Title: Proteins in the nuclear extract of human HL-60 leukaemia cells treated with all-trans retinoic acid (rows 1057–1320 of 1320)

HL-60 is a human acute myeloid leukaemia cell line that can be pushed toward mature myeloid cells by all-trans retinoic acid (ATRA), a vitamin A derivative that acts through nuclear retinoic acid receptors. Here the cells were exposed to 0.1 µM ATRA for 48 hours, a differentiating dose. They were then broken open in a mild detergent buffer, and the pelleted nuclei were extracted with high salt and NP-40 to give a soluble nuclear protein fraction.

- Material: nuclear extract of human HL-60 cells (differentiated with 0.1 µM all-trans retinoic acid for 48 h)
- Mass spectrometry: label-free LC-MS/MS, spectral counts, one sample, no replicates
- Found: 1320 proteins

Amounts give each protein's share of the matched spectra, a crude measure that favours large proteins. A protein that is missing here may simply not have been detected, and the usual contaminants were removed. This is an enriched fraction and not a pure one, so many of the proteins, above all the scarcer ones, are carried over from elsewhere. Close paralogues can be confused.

gene name	protein	abundance (%)	usual location
PPIH	Peptidyl-prolyl cis-trans isomerase H	0.026	nucleus and cytoplasm
KPNA6	Importin subunit alpha-7	0.026	
RNGTT	mRNA-capping enzyme	0.026	nucleus
UTP20	Small subunit processome component 20 homolog	0.026	nucleus and nucleolus
PCF11	Pre-mRNA cleavage complex 2 protein Pcf11	0.026	nucleus
ANXA11	Annexin A11	0.026	cytoplasm and melanosome
PNP	Purine nucleoside phosphorylase	0.026	cytoplasm
RAD23B	UV excision repair protein RAD23 homolog B	0.026	nucleus and cytoplasm
PPWD1	Peptidylprolyl isomerase domain and WD repeat-containing protein 1	0.026	nucleus
TRMT1L	tRNA (guanine(27)-N(2))-dimethyltransferase	0.026	nucleus and nucleolus
POGZ	Pogo transposable element with ZNF domain	0.026	nucleus and chromosome
NUFIP2	FMR1-interacting protein NUFIP2	0.026	nucleus and cytoplasm
CAND1	Cullin-associated NEDD8-dissociated protein 1	0.026	cytoplasm and nucleus
STAG2	Cohesin subunit SA-2	0.026	nucleus and chromosome
DDX51	ATP-dependent RNA helicase DDX51	0.026	nucleus and nucleolus
DOCK8	Dedicator of cytokinesis protein 8	0.026	cytoplasm and cell membrane
DDX55	ATP-dependent RNA helicase DDX55	0.026	nucleus and nucleoplasm
RTF1	RNA polymerase-associated protein RTF1 homolog	0.026	nucleus and nucleoplasm
SETD2	Histone-lysine N-methyltransferase SETD2	0.026	nucleus and chromosome
MIX23	Protein MIX23	0.026	
PSMD4	26S proteasome non-ATPase regulatory subunit 4	0.026	
MRPL1	Large ribosomal subunit protein uL1m	0.026	mitochondrion
ESYT1	Extended synaptotagmin-1	0.026	endoplasmic reticulum and cell membrane
SCAF11	Protein SCAF11	0.026	nucleus
PPP1R10	Serine/threonine-protein phosphatase 1 regulatory subunit 10	0.026	nucleus and chromosome
ZNF830	Zinc finger protein 830	0.026	nucleus and chromosome
CHAMP1	Chromosome alignment-maintaining phosphoprotein 1	0.026	nucleus and chromosome
TRMT61A	tRNA (adenine(58)-N(1))-methyltransferase catalytic subunit TRMT61A	0.026	nucleus
RBM33	RNA-binding protein 33	0.026	nucleus and cytoplasm
PRPF38B	Pre-mRNA-splicing factor 38B	0.026	nucleus
NGDN	Neuroguidin	0.026	nucleus and nucleolus
RHOG	Rho-related GTP-binding protein RhoG	0.026	cell membrane
PPIL2	RING-type E3 ubiquitin-protein ligase PPIL2	0.026	nucleus
AIMP2	Aminoacyl tRNA synthase complex-interacting multifunctional protein 2	0.026	cytoplasm and cytosol
UBE2N	Ubiquitin-conjugating enzyme E2 N	0.026	nucleus and cytoplasm
DSTN	Destrin	0.026	
EIF3E	Eukaryotic translation initiation factor 3 subunit E	0.026	cytoplasm and nucleus
HADHB	Trifunctional enzyme subunit beta, mitochondrial	0.026	mitochondrion and endoplasmic reticulum
PSMC5	26S proteasome regulatory subunit 8	0.026	cytoplasm and nucleus
GOLGA2	Golgin subfamily A member 2	0.026	Golgi and endoplasmic reticulum
EIF3I	Eukaryotic translation initiation factor 3 subunit I	0.026	cytoplasm
IKZF1	DNA-binding protein Ikaros	0.026	nucleus and cytoplasm
PSMC1	26S proteasome regulatory subunit 4	0.026	cytoplasm and nucleus
MOGS	Mannosyl-oligosaccharide glucosidase	0.026	endoplasmic reticulum
AP2B1	AP-2 complex subunit beta	0.026	cell membrane and membrane
RUNX3	Runt-related transcription factor 3	0.026	nucleus and cytoplasm
MLEC	Malectin	0.026	endoplasmic reticulum
FLOT2	Flotillin-2	0.026	cell membrane and membrane
FKBP8	Peptidyl-prolyl cis-trans isomerase FKBP8	0.026	mitochondrion
SUZ12	Polycomb protein SUZ12	0.026	nucleus
PWP2	Periodic tryptophan protein 2 homolog	0.026	nucleus and nucleolus
DDB1	DNA damage-binding protein 1	0.026	cytoplasm and nucleus
ORC3	Origin recognition complex subunit 3	0.019	nucleus and chromosome
LAT2	Linker for activation of T-cells family member 2	0.019	cell membrane
PPIL3	Peptidyl-prolyl cis-trans isomerase-like 3	0.019	
OSBPL8	Oxysterol-binding protein-related protein 8	0.019	endoplasmic reticulum and nucleus
WDR12	Ribosome biogenesis protein WDR12	0.019	nucleus and nucleolus
DCP1A	mRNA-decapping enzyme 1A	0.019	cytoplasm and p-body
GLIPR2	Golgi-associated plant pathogenesis-related protein 1	0.019	Golgi
SENP3	Sentrin-specific protease 3	0.019	nucleus and nucleolus
DDX31	ATP-dependent DNA helicase DDX31	0.019	nucleus and nucleolus
ACTR5	Actin-related protein 5	0.019	nucleus and cytoplasm
ISG20L2	Interferon-stimulated 20 kDa exonuclease-like 2	0.019	nucleus and nucleolus
EXOSC3	Exosome complex component RRP40	0.019	cytoplasm and nucleus
EIF2B3	Translation initiation factor eIF2B subunit gamma	0.019	cytoplasm and cytosol
HELLS	Lymphoid-specific helicase	0.019	nucleus
SLX9	Ribosome biogenesis protein SLX9 homolog	0.019	nucleus and nucleolus
RBM12	RNA-binding protein 12	0.019	nucleus
OCIAD1	OCIA domain-containing protein 1	0.019	endosome
ACAT2	Acetyl-CoA acetyltransferase, cytosolic	0.019	cytoplasm and cytosol
CHID1	Chitinase domain-containing protein 1	0.019	secreted and lysosome
MYO18A	Unconventional myosin-XVIIIa	0.019	Golgi and cytoplasm
HIRIP3	HIRA-interacting protein 3	0.019	nucleus
GPKOW	G-patch domain and KOW motifs-containing protein	0.019	nucleus
SUN2	SUN domain-containing protein 2	0.019	nucleus and endosome membrane
LRRC47	Leucine-rich repeat-containing protein 47	0.019	
FNBP4	Formin-binding protein 4	0.019	
ZGPAT	Zinc finger CCCH-type with G patch domain-containing protein	0.019	nucleus
MCU	Calcium uniporter protein, mitochondrial	0.019	mitochondrion
PSMA8	Proteasome subunit alpha-type 8	0.019	nucleus
ZCRB1	Zinc finger CCHC-type and RNA-binding motif-containing protein 1	0.019	nucleus and nucleoplasm
GTF3C2	General transcription factor 3C polypeptide 2	0.019	nucleus
PHF10	PHD finger protein 10	0.019	nucleus
SMPDL3B	Acid sphingomyelinase-like phosphodiesterase 3b	0.019	secreted and cell membrane
PHF3	PHD finger protein 3	0.019	
GCN1	Stalled ribosome sensor GCN1	0.019	cytoplasm
TNPO1	Transportin-1	0.019	cytoplasm and nucleus
C2orf49	Ashwin	0.019	nucleus
CCDC47	PAT complex subunit CCDC47	0.019	endoplasmic reticulum and rough endoplasmic reticulum membrane
EXOSC8	Exosome complex component RRP43	0.019	cytoplasm and nucleus
AP2M1	AP-2 complex subunit mu	0.019	cell membrane and membrane
YTHDC1	YTH domain-containing protein 1	0.019	nucleus
MED15	Mediator of RNA polymerase II transcription subunit 15	0.019	cytoplasm and nucleus
CCNL2	Cyclin-L2	0.019	nucleus and nucleoplasm
GFI1	Zinc finger protein Gfi-1	0.019	nucleus
PRMT1	Protein arginine N-methyltransferase 1	0.019	nucleus and nucleoplasm
BUD13	BUD13 homolog	0.019	nucleus
PELO	Protein pelota homolog	0.019	cytoplasm
WAC	WW domain-containing adapter protein with coiled-coil	0.019	nucleus
WDR18	WD repeat-containing protein 18	0.019	nucleus and nucleolus
ZMYM2	Zinc finger MYM-type protein 2	0.019	nucleus
CCDC12	Coiled-coil domain-containing protein 12	0.019	
LIMA1	LIM domain and actin-binding protein 1	0.019	cytoplasm and cell junction
TMA16	Translation machinery-associated protein 16	0.019	nucleus
CDC42	Cell division control protein 42 homolog	0.019	cell membrane and cytoplasm
RPS15	Small ribosomal subunit protein uS19	0.019	cytoplasm
RBM6	RNA-binding protein 6	0.019	nucleus
PDAP1	28 kDa heat- and acid-stable phosphoprotein	0.019	
PIN1	Peptidyl-prolyl cis-trans isomerase NIMA-interacting 1	0.019	nucleus and cytoplasm
NCBP3	Nuclear cap-binding protein subunit 3	0.019	nucleus and cytoplasm
LAMTOR1	Ragulator complex protein LAMTOR1	0.019	lysosome and late endosome membrane
RPS19BP1	Active regulator of SIRT1	0.019	nucleus and nucleolus
ZNF384	Zinc finger protein 384	0.019	nucleus
HDGFL2	Hepatoma-derived growth factor-related protein 2	0.019	nucleus and cytoplasm
EP400	E1A-binding protein p400	0.019	nucleus
PSMA2	Proteasome subunit alpha type-2	0.019	cytoplasm and nucleus
MYADM	Myeloid-associated differentiation marker	0.019	membrane
GRWD1	Glutamate-rich WD repeat-containing protein 1	0.019	nucleus and nucleolus
LLPH	Protein LLP homolog	0.019	nucleus and nucleolus
DPY30	Protein dpy-30 homolog	0.019	nucleus and Golgi
BOLA2	BolA-like protein 2	0.019	cytoplasm and nucleus
PNO1	RNA-binding protein PNO1	0.019	nucleus and nucleolus
GNL3L	Guanine nucleotide-binding protein-like 3-like protein	0.019	nucleus and nucleolus
NDUFA13	NADH dehydrogenase [ubiquinone] 1 alpha subcomplex subunit 13	0.019	mitochondrion and nucleus
NDUFA12	NADH dehydrogenase [ubiquinone] 1 alpha subcomplex subunit 12	0.019	mitochondrion
LAMTOR2	Ragulator complex protein LAMTOR2	0.019	late endosome membrane and lysosome
MRPL12	Large ribosomal subunit protein bL12m	0.019	mitochondrion
PAICS	Bifunctional phosphoribosylaminoimidazole carboxylase/phosphoribosylaminoimidazole succinocarboxamide synthetase	0.019	
SAP30BP	SAP30-binding protein	0.019	nucleus
YTHDF2	YTH domain-containing family protein 2	0.019	cytoplasm and cytosol
ATP6V1H	V-type proton ATPase subunit H	0.019	cytoplasmic vesicle and clathrin-coated vesicle membrane
TRMT112	Multifunctional methyltransferase subunit TRM112-like protein	0.019	nucleus and nucleoplasm
ANAPC7	Anaphase-promoting complex subunit 7	0.019	cytoplasm and cytoskeleton
AGO1	Protein argonaute-1	0.019	cytoplasm and p-body
ZMYND8	MYND-type zinc finger-containing chromatin reader ZMYND8	0.019	nucleus and chromosome
NOL7	U3 small nucleolar RNA-associated protein NOL7	0.019	nucleus and nucleolus
NSFL1C	NSFL1 cofactor p47	0.019	nucleus and Golgi
TRAF3IP3	TRAF3-interacting JNK-activating modulator	0.019	cell membrane and Golgi
MRPL11	Large ribosomal subunit protein uL11m	0.019	mitochondrion
PTRH2	Peptidyl-tRNA hydrolase 2, mitochondrial	0.019	mitochondrion
TIMM13	Mitochondrial import inner membrane translocase subunit Tim13	0.019	mitochondrion
RPA2	Replication protein A 32 kDa subunit	0.019	nucleus and pml body
GTF3C3	General transcription factor 3C polypeptide 3	0.019	nucleus
PUS1	Pseudouridylate synthase 1 homolog	0.019	mitochondrion and nucleus
BZW2	eIF5-mimic protein 1	0.019	cytoplasm
H2BC11	Histone H2B type 1-J	0.019	nucleus and chromosome
CELF1	CUGBP Elav-like family member 1	0.019	nucleus and cytoplasm
MCF2L	Guanine nucleotide exchange factor DBS	0.019	cytoplasm and cell membrane
LAMTOR5	Ragulator complex protein LAMTOR5	0.019	lysosome and cytoplasm
NDUFB1	NADH dehydrogenase [ubiquinone] 1 beta subcomplex subunit 1	0.019	mitochondrion
ECI2	Enoyl-CoA delta isomerase 2	0.019	mitochondrion and peroxisome
NDUFB10	NADH dehydrogenase [ubiquinone] 1 beta subcomplex subunit 10	0.019	mitochondrion
CMTR1	Cap-specific mRNA (nucleoside-2'-O-)-methyltransferase 1	0.019	nucleus
CPT1A	Carnitine O-palmitoyltransferase 1, liver isoform	0.019	mitochondrion
EEPD1	Endonuclease/exonuclease/phosphatase family domain-containing protein 1	0.019	
MTHFD2	Bifunctional methylenetetrahydrofolate dehydrogenase/cyclohydrolase, mitochondrial	0.019	mitochondrion
NSD2	Histone-lysine N-methyltransferase NSD2	0.019	nucleus and chromosome
GOT2	Aspartate aminotransferase, mitochondrial	0.019	mitochondrion and cell membrane
CYBB	NADPH oxidase 2	0.019	cell membrane
ICAM1	Intercellular adhesion molecule 1	0.019	membrane
CD55	Complement decay-accelerating factor	0.019	cell membrane and secreted
SRPRA	Signal recognition particle receptor subunit alpha	0.019	endoplasmic reticulum
FBP1	Fructose-1,6-bisphosphatase 1	0.019	
PDHB	Pyruvate dehydrogenase E1 component subunit beta, mitochondrial	0.019	mitochondrion
RALB	Ras-related protein Ral-B	0.019	cell membrane and midbody
ACADM	Medium-chain specific acyl-CoA dehydrogenase, mitochondrial	0.019	mitochondrion
P4HA1	Prolyl 4-hydroxylase subunit alpha-1	0.019	endoplasmic reticulum
RAC2	Ras-related C3 botulinum toxin substrate 2	0.019	cytoplasm
LSM8	U6 snRNA-associated Sm-like protein LSm8	0.019	nucleus
VAV1	Proto-oncogene vav	0.019	
ATP2A2	Sarcoplasmic/endoplasmic reticulum calcium ATPase 2	0.019	endoplasmic reticulum and sarcoplasmic reticulum membrane
LGALS3	Galectin-3	0.019	cytoplasm and nucleus
PSMC3	26S proteasome regulatory subunit 6A	0.019	cytoplasm and nucleus
NELFE	Negative elongation factor E	0.019	nucleus and chromosome
LIG1	DNA ligase 1	0.019	nucleus
NDUFV2	NADH dehydrogenase [ubiquinone] flavoprotein 2, mitochondrial	0.019	mitochondrion
PSMB1	Proteasome subunit beta type-1	0.019	cytoplasm and nucleus
EIF4B	Eukaryotic translation initiation factor 4B	0.019	
ACP1	Low molecular weight phosphotyrosine protein phosphatase	0.019	cytoplasm
DNAJB1	DnaJ homolog subfamily B member 1	0.019	cytoplasm and nucleus
AP2A1	AP-2 complex subunit alpha-1	0.019	cell membrane and membrane
SMC2	Structural maintenance of chromosomes protein 2	0.019	nucleus and cytoplasm
RSRC2	Arginine/serine-rich coiled-coil protein 2	0.019	
SLC27A2	Long-chain fatty acid transport protein 2	0.019	endoplasmic reticulum and peroxisome
TUBB4B	Tubulin beta-4B chain	0.019	cytoplasm and cytoskeleton
SLC25A6	ADP/ATP translocase 3	0.019	mitochondrion and membrane
SAFB2	Scaffold attachment factor B2	0.019	cytoplasm and nucleus
RPRD1A	Regulation of nuclear pre-mRNA domain-containing protein 1A	0.019	nucleus
HSPA1A	Heat shock 70 kDa protein 1A/1B	0.019	
YWHAQ	14-3-3 protein theta	0.019	cytoplasm
TIA1	Cytotoxic granule associated RNA binding protein TIA1	0.019	nucleus and cytoplasm
ANP32B	Acidic leucine-rich nuclear phosphoprotein 32 family member B	0.019	nucleus and cytoplasm
STRN4	Striatin-4	0.019	cytoplasm
COPE	Coatomer subunit epsilon	0.019	cytoplasm and Golgi
CHD2	Chromodomain-helicase-DNA-binding protein 2	0.019	nucleus
PFDN6	Prefoldin subunit 6	0.019	
NDUFA10	NADH dehydrogenase [ubiquinone] 1 alpha subcomplex subunit 10, mitochondrial	0.019	mitochondrion
NVL	Nuclear valosin-containing protein-like	0.019	nucleus and nucleoplasm
POLR1G	DNA-directed RNA polymerase I subunit RPA34	0.019	nucleus and nucleolus
PSMD3	26S proteasome non-ATPase regulatory subunit 3	0.019	
EEF1E1	Eukaryotic translation elongation factor 1 epsilon-1	0.019	cytoplasm and cytosol
TXNL1	Thioredoxin-like protein 1	0.019	cytoplasm and nucleus
CNOT3	CCR4-NOT transcription complex subunit 3	0.019	cytoplasm and nucleus
ANKRD17	Ankyrin repeat domain-containing protein 17	0.019	cytoplasm and nucleus
LRCH4	Leucine-rich repeat and calponin homology domain-containing protein 4	0.019	cell membrane
TOMM70	Mitochondrial import receptor subunit TOM70	0.019	mitochondrion
PHF14	PHD finger protein 14	0.019	nucleus and chromosome
NDUFB4	NADH dehydrogenase [ubiquinone] 1 beta subcomplex subunit 4	0.019	mitochondrion
PSMA3	Proteasome subunit alpha type-3	0.019	cytoplasm and nucleus
PSMA5	Proteasome subunit alpha type-5	0.019	cytoplasm and nucleus
LAP3	Cytosol aminopeptidase	0.019	cytoplasm
PDCD4	Programmed cell death protein 4	0.019	nucleus and cytoplasm
UBXN1	UBX domain-containing protein 1	0.019	cytoplasm
APLP2	Amyloid beta precursor like protein 2	0.019	cell membrane and nucleus
PPIG	Peptidyl-prolyl cis-trans isomerase G	0.019	nucleus
EXOSC2	Exosome complex component RRP4	0.019	cytoplasm and nucleus
DCTN1	Dynactin subunit 1	0.019	cytoplasm and cytoskeleton
FRG1	Protein FRG1	0.019	nucleus and cajal body
ITPR2	Inositol 1,4,5-trisphosphate-gated calcium channel ITPR2	0.019	endoplasmic reticulum and cytoplasmic vesicle
GANAB	Neutral alpha-glucosidase AB	0.019	endoplasmic reticulum and Golgi
SEPTIN2	Septin-2	0.019	cytoplasm and cytoskeleton
RPS6KA1	Ribosomal protein S6 kinase alpha-1	0.019	nucleus and cytoplasm
LSM12	Protein LSM12	0.019	cytoplasm
GLE1	mRNA export factor GLE1	0.019	nucleus and cytoplasm
SDHA	Succinate dehydrogenase [ubiquinone] flavoprotein subunit, mitochondrial	0.019	mitochondrion
NOMO2	BOS complex subunit NOMO2	0.019	endoplasmic reticulum
THEMIS2	Protein THEMIS2	0.019	nucleus and cytoplasm
WASHC2A	WASH complex subunit 2A	0.019	early endosome membrane and cell membrane
UTP25	U3 small nucleolar RNA-associated protein 25 homolog	0.019	nucleus and nucleolus
NFRKB	Nuclear factor related to kappa-B-binding protein	0.019	nucleus
ALKBH5	RNA demethylase ALKBH5	0.019	nucleus
INTS5	Integrator complex subunit 5	0.019	nucleus and cytoplasm
WDR82	WD repeat-containing protein 82	0.019	nucleus and chromosome
ATF7IP	Activating transcription factor 7-interacting protein 1	0.019	nucleus
NOL8	Nucleolar protein 8	0.019	nucleus and nucleolus
TRMT10C	tRNA methyltransferase 10 homolog C	0.019	mitochondrion
FKBP4	Peptidyl-prolyl cis-trans isomerase FKBP4	0.019	cytoplasm and cytosol
AKAP17A	A-kinase anchor protein 17A	0.019	nucleus
MRPS35	Small ribosomal subunit protein mS35	0.019	mitochondrion
RPL26	Large ribosomal subunit protein uL24	0.019	cytoplasm
POLR2I	DNA-directed RNA polymerase II subunit RPB9	0.019	nucleus and nucleolus
TALDO1	Transaldolase	0.019	nucleus and cytoplasm
RFC3	Replication factor C subunit 3	0.019	nucleus
NCAPD3	Condensin-2 complex subunit D3	0.019	nucleus
GRK6	G protein-coupled receptor kinase 6	0.019	membrane
PSMC4	26S proteasome regulatory subunit 6B	0.019	cytoplasm and nucleus
ARCN1	Coatomer subunit delta	0.019	cytoplasm and Golgi
IDH2	Isocitrate dehydrogenase [NADP], mitochondrial	0.019	mitochondrion
SARS1	Serine--tRNA ligase, cytoplasmic	0.019	cytoplasm and nucleus
RGS19	Regulator of G-protein signaling 19	0.019	membrane
GNAQ	Guanine nucleotide-binding protein G(q) subunit alpha	0.019	cell membrane and Golgi
CDK9	Cyclin-dependent kinase 9	0.019	nucleus and cytoplasm
PSMD7	26S proteasome non-ATPase regulatory subunit 7	0.019	
POLR2H	DNA-directed RNA polymerases I, II, and III subunit RPABC3	0.019	nucleus and nucleolus
AGFG1	Arf-GAP domain and FG repeat-containing protein 1	0.019	nucleus and cytoplasmic vesicle
PPP5C	Serine/threonine-protein phosphatase 5	0.019	nucleus and cytoplasm
SEC24C	Protein transport protein Sec24C	0.019	cytoplasmic vesicle and copii-coated vesicle membrane
USP14	Ubiquitin carboxyl-terminal hydrolase 14	0.019	cytoplasm and cell membrane
SEC13	Protein SEC13 homolog	0.019	cytoplasmic vesicle and copii-coated vesicle membrane
EEFSEC	Selenocysteine-specific elongation factor	0.019	cytoplasm and nucleus
GNG2	Guanine nucleotide-binding protein G(I)/G(S)/G(O) subunit gamma-2	0.019	cell membrane
ARPC4	Actin-related protein 2/3 complex subunit 4	0.019	cytoplasm and cytoskeleton
SRP54	Signal recognition particle subunit SRP54	0.019	nucleus and cytoplasm
GPSM3	G-protein-signaling modulator 3	0.019	cytoplasm